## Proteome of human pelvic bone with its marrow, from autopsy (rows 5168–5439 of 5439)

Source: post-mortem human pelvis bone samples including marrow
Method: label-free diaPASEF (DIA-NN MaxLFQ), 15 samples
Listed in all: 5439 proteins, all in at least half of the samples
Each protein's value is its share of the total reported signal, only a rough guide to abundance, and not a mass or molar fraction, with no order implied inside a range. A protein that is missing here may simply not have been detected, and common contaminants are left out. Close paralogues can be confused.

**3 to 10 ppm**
AACS Acetoacetyl-CoA synthetase
AAK1 AP2-associated protein kinase 1
ABCA1 Phospholipid-transporting ATPase ABCA1
ABCA13 ATP-binding cassette sub-family A member 13
ACAD10 Acyl-CoA dehydrogenase family member 10
ACOT11 Acyl-coenzyme A thioesterase 11
ADCY7 Adenylate cyclase type 7
ALG12 Dol-P-Man:Man(7)GlcNAc(2)-PP-Dol alpha-1,6-mannosyltransferase
ANAPC1 Anaphase-promoting complex subunit 1
ANKHD1 Ankyrin repeat and KH domain-containing protein 1
ANKZF1 tRNA endonuclease ANKZF1
AP4B1 AP-4 complex subunit beta-1
AP5B1 AP-5 complex subunit beta-1
APOBEC2 C->U-editing enzyme APOBEC-2
ARHGAP19 Rho GTPase-activating protein 19
ARHGEF12 Rho guanine nucleotide exchange factor 12
ARID1B AT-rich interactive domain-containing protein 1B
ARMC6 Armadillo repeat-containing protein 6
B3GLCT Beta-1,3-glucosyltransferase
BABAM1 BRISC and BRCA1-A complex member 1
BAG4 BAG family molecular chaperone regulator 4
BMX Cytoplasmic tyrosine-protein kinase BMX
BRD1 Bromodomain-containing protein 1
BSPRY B box and SPRY domain-containing protein
C1GALT1 Glycoprotein-N-acetylgalactosamine 3-beta-galactosyltransferase 1
C2CD2L Phospholipid transfer protein C2CD2L
CAPN3 Calpain-3
CASP10 Caspase-10
CCDC91 Coiled-coil domain-containing protein 91
CCP110 Centriolar coiled-coil protein of 110 kDa
CDCA5 Sororin
CDK2AP1 Cyclin-dependent kinase 2-associated protein 1
CDKN2D Cyclin-dependent kinase 4 inhibitor D
CENPB Major centromere autoantigen B
CENPH Centromere protein H
CENPM Centromere protein M
CEP250 Centrosome-associated protein CEP250
CERS5 Ceramide synthase 5
CERS6 Ceramide synthase 6
CFHR2 Complement factor H-related protein 2
CHSY1 Chondroitin sulfate synthase 1
CHTF18 Chromosome transmission fidelity protein 18 homolog
CLIP1 CAP-Gly domain-containing linker protein 1
CMSS1 Protein CMSS1
CNNM3 Metal transporter CNNM3
COIL Coilin
COQ7 NADPH-dependent 3-demethoxyubiquinone 3-hydroxylase, mitochondrial
COQ8B Atypical kinase COQ8B, mitochondrial
COX15 Heme A synthase COX15
CSTF2T Cleavage stimulation factor subunit 2 tau variant
CUL7 Cullin-7
CWC27 Spliceosome-associated protein CWC27 homolog
CXCR2 C-X-C chemokine receptor type 2
CYHR1 Cysteine and histidine-rich protein 1
DCUN1D5 DCN1-like protein 5
DDX51 ATP-dependent RNA helicase DDX51
DDX60L Probable ATP-dependent RNA helicase DDX60-like
DENND4C DENN domain-containing protein 4C
DHPS Deoxyhypusine synthase
DHRSX Polyprenol dehydrogenase
DHX33 ATP-dependent RNA helicase DHX33
DHX40 Probable ATP-dependent RNA helicase DHX40
DIS3L DIS3-like exonuclease 1
DNAAF10 Dynein axonemal assembly factor 10
DNAJC16 DnaJ homolog subfamily C member 16
DNMBP Dynamin-binding protein
DNTTIP2 Deoxynucleotidyltransferase terminal-interacting protein 2
DOCK7 Dedicator of cytokinesis protein 7
DUSP12 Dual specificity protein phosphatase 12
EFEMP1 EGF-containing fibulin-like extracellular matrix protein 1
ELL RNA polymerase II elongation factor ELL
ELOVL1 Very long chain fatty acid elongase 1
EPN2 Epsin-2
ERG Transcriptional regulator ERG
EXOSC9 Exosome complex component RRP45
FAM136A Protein FAM136A
FAM98A Protein FAM98A
FBP2 Fructose-1,6-bisphosphatase isozyme 2
FIG4 Polyphosphoinositide phosphatase
FKBP7 Peptidyl-prolyl cis-trans isomerase FKBP7
FNBP1L Formin-binding protein 1-like
FNDC3B Fibronectin type III domain-containing protein 3B
FXR2 RNA-binding protein FXR2
FYCO1 FYVE and coiled-coil domain-containing protein 1
GIMAP7 GTPase IMAP family member 7
GPAM Glycerol-3-phosphate acyltransferase 1, mitochondrial
GRB10 Growth factor receptor-bound protein 10
GTF2E1 General transcription factor IIE subunit 1
GTF2E2 Transcription initiation factor IIE subunit beta
GTPBP6 Putative GTP-binding protein 6
GUF1 Translation factor GUF1, mitochondrial
HACL1 2-hydroxyacyl-CoA lyase 1
HDGFL3 Hepatoma-derived growth factor-related protein 3
HEMK2 Methyltransferase HEMK2
HFE Hereditary hemochromatosis protein
HIKESHI Protein Hikeshi
HINT3 Adenosine 5'-monophosphoramidase HINT3
HIRA Protein HIRA
HIRIP3 HIRA-interacting protein 3
HMGN1 Non-histone chromosomal protein HMG-14
HPS3 BLOC-2 complex member HPS3
HPS5 BLOC-2 complex member HPS5
IGHMBP2 DNA-binding protein SMUBP-2
IGHV2-5 Immunoglobulin heavy variable 2-5
IGLC7 Immunoglobulin lambda constant 7
IGLV3-9/IGLV3-21 Immunoglobulin lambda variable 3-9
IL4I1 L-amino-acid oxidase
INTS2 Integrator complex subunit 2
INTS4 Integrator complex subunit 4
IRAG2 Inositol 1,4,5-triphosphate receptor associated 2
ISCU Iron-sulfur cluster assembly enzyme ISCU
JAML Junctional adhesion molecule-like
KCTD16 BTB/POZ domain-containing protein KCTD16
KHNYN Protein KHNYN
KIF18B Kinesin-like protein KIF18B
KIT Mast/stem cell growth factor receptor Kit
KPTN KICSTOR complex protein kaptin
LMF1 Lipase maturation factor 1
LYRM7 Complex III assembly factor LYRM7
MAN1A2 Mannosyl-oligosaccharide 1,2-alpha-mannosidase IB
MARK2 Serine/threonine-protein kinase MARK2
MBD3 Methyl-CpG-binding domain protein 3
MBD4 Methyl-CpG-binding domain protein 4
ME3 NADP-dependent malic enzyme, mitochondrial
MED14 Mediator of RNA polymerase II transcription subunit 14
MED6 Mediator of RNA polymerase II transcription subunit 6
MEN1 Menin
METTL1 tRNA (guanine-N(7)-)-methyltransferase
MGAT5 Alpha-1,6-mannosylglycoprotein 6-beta-N-acetylglucosaminyltransferase A
MGP Matrix Gla protein
MICALL1 MICAL-like protein 1
MICU2 Calcium uptake protein 2, mitochondrial
MLF2 Myeloid leukemia factor 2
MMAA Methylmalonic aciduria type A protein, mitochondrial
MPV17 Mitochondrial inner membrane protein Mpv17
MRPL20 Large ribosomal subunit protein bL20m
MRPS12 Small ribosomal subunit protein uS12m
MSI2 RNA-binding protein Musashi homolog 2
MST1 Hepatocyte growth factor-like protein
MTMR1 Phosphatidylinositol-3-phosphate phosphatase MTMR1
MTPAP Poly(A) RNA polymerase, mitochondrial
MYO6 Unconventional myosin-VI
NCOA4 Nuclear receptor coactivator 4
NCOA7 Nuclear receptor coactivator 7
NEK1 Serine/threonine-protein kinase Nek1
NFKBIB NF-kappa-B inhibitor beta
NGDN Neuroguidin
NME7 Nucleoside diphosphate kinase homolog 7
NPEPL1 Probable aminopeptidase NPEPL1
NSUN4 5-cytosine rRNA methyltransferase NSUN4
NUBP1 Cytosolic Fe-S cluster assembly factor NUBP1
NUSAP1 Nucleolar and spindle-associated protein 1
NVL Nuclear valosin-containing protein-like
OGFOD3 2-oxoglutarate and iron-dependent oxygenase domain-containing protein 3
ORC1 Origin recognition complex subunit 1
OSBPL2 Oxysterol-binding protein-related protein 2
OSBPL5 Oxysterol-binding protein-related protein 5
PARG Poly(ADP-ribose) glycohydrolase
PDGFRB Platelet-derived growth factor receptor beta
PGPEP1 Pyroglutamyl-peptidase 1
PGS1 CDP-diacylglycerol--glycerol-3-phosphate 3-phosphatidyltransferase, mitochondrial
PHF10 PHD finger protein 10
PI4K2B Phosphatidylinositol 4-kinase type 2-beta
PIGG GPI ethanolamine phosphate transferase 2, catalytic subunit
PKP2 Plakophilin-2
PLA2G15 Lysosomal phospholipase A and acyltransferase
PLAUR Urokinase plasminogen activator surface receptor
PLEK2 Pleckstrin-2
PLOD2 Procollagen-lysine,2-oxoglutarate 5-dioxygenase 2
PM20D2 Xaa-Arg dipeptidase
PNO1 RNA-binding protein PNO1
POLR1A DNA-directed RNA polymerase I subunit RPA1
POLR2M DNA-directed RNA polymerase II subunit GRINL1A
POLR3F DNA-directed RNA polymerase III subunit RPC6
PPAN Suppressor of SWI4 1 homolog
PRMT3 Protein arginine N-methyltransferase 3
PROCR Endothelial protein C receptor
PRR14L Protein PRR14L
PRUNE1 Exopolyphosphatase PRUNE1
PRXL2B Prostamide/prostaglandin F synthase
PTMS Parathymosin
PUM1 Pumilio homolog 1
QSOX2 Sulfhydryl oxidase 2
RAB1B Ras-related protein Rab-1B
RAB4A Ras-related protein Rab-4A
RABEP2 Rab GTPase-binding effector protein 2
RALBP1 RalA-binding protein 1
RANGRF Ran guanine nucleotide release factor
RNGTT mRNA-capping enzyme
RPP25L Ribonuclease P protein subunit p25-like protein
RSBN1 Lysine-specific demethylase 9
RSF1 Remodeling and spacing factor 1
SAP130 Histone deacetylase complex subunit SAP130
SAP30BP SAP30-binding protein
SCAF1 Splicing factor, arginine/serine-rich 19
SELENOH Selenoprotein H
SERINC1 Serine incorporator 1
SGPL1 Sphingosine-1-phosphate lyase 1
SIK3 Serine/threonine-protein kinase SIK3
SLC25A21 Mitochondrial 2-oxodicarboxylate carrier
SLC2A4 Solute carrier family 2, facilitated glucose transporter member 4
SLC33A1 Acetyl-coenzyme A transporter 1
SMARCAD1 SWI/SNF-related matrix-associated actin-dependent regulator of chromatin subfamily A containing DEAD/H box 1
SMC6 Structural maintenance of chromosomes protein 6
SMYD5 Protein-lysine N-trimethyltransferase SMYD5
SPAG7 Sperm-associated antigen 7
SPG11 Spatacsin
STARD5 StAR-related lipid transfer protein 5
STK3 Serine/threonine-protein kinase 3
STMN2 Stathmin-2
STX16 Syntaxin-16
SURF1 Surfeit locus protein 1
SYDE2 Rho GTPase-activating protein SYDE2
SZT2 KICSTOR complex protein SZT2
TARM1 T-cell-interacting, activating receptor on myeloid cells protein 1
TBC1D2 TBC1 domain family member 2A
TFDP1 Transcription factor Dp-1
TGS1 Trimethylguanosine synthase
TIMELESS Protein timeless homolog
TMEM102 Transmembrane protein 102
TMEM120A Transmembrane protein 120A
TMEM201 Transmembrane protein 201
TOMM34 Mitochondrial import receptor subunit TOM34
TOPBP1 DNA topoisomerase 2-binding protein 1
TPD52 Tumor protein D52
TRIP11 Thyroid receptor-interacting protein 11
TTC19 Tetratricopeptide repeat protein 19, mitochondrial
TTC7B Tetratricopeptide repeat protein 7B
TTPAL Alpha-tocopherol transfer protein-like
TXNIP Thioredoxin-interacting protein
UBE2J1 Ubiquitin-conjugating enzyme E2 J1
UBFD1 Ubiquitin domain-containing protein UBFD1
URB1 Nucleolar pre-ribosomal-associated protein 1
USP19 Ubiquitin carboxyl-terminal hydrolase 19
VPS50 Syndetin
WARS2 Tryptophan--tRNA ligase, mitochondrial
WHR1 Winged helix repair factor 1
WRN Bifunctional 3'-5' exonuclease/ATP-dependent helicase WRN
XPO6 Exportin-6
YBX1 Y-box-binding protein 1
ZAP70 Tyrosine-protein kinase ZAP-70
ZBED1 E3 SUMO-protein ligase ZBED1
ZC3H13 Zinc finger CCCH domain-containing protein 13
ZGPAT Zinc finger CCCH-type with G patch domain-containing protein
ZNF326 DBIRD complex subunit ZNF326
ZNF598 E3 ubiquitin-protein ligase ZNF598

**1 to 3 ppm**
CCND3 G1/S-specific cyclin-D3
COMTD1 Catechol O-methyltransferase domain-containing protein 1
DGKQ Diacylglycerol kinase theta
FAAH Fatty-acid amide hydrolase 1
FHIP1B FHF complex subunit HOOK-interacting protein 1B
GAS6 Growth arrest-specific protein 6
GSK3A Glycogen synthase kinase-3 alpha
GSTCD Glutathione S-transferase C-terminal domain-containing protein
IGKV2D-29/IGKV2-29 Immunoglobulin kappa variable 2D-29
KDELR2 ER lumen protein-retaining receptor 2
KDM5A Lysine-specific demethylase 5A
KIAA0513 Uncharacterized protein KIAA0513
KRT7 Keratin, type II cytoskeletal 7
LRRC14 Leucine-rich repeat-containing protein 14
NGFR Tumor necrosis factor receptor superfamily member 16
NR3C1 Glucocorticoid receptor
NUDT9 ADP-ribose pyrophosphatase, mitochondrial
PKN2 Serine/threonine-protein kinase N2
PTPMT1 Phosphatidylglycerophosphatase and protein-tyrosine phosphatase 1
RIMOC1 RAB7A-interacting MON1-CCZ1 complex subunit 1
SLC41A3 Solute carrier family 41 member 3
SLC7A5 Large neutral amino acids transporter small subunit 1
TDP2 Tyrosyl-DNA phosphodiesterase 2
TTC17 Tetratricopeptide repeat protein 17
UPRT Uracil phosphoribosyltransferase homolog
ZC3H4 Zinc finger CCCH domain-containing protein 4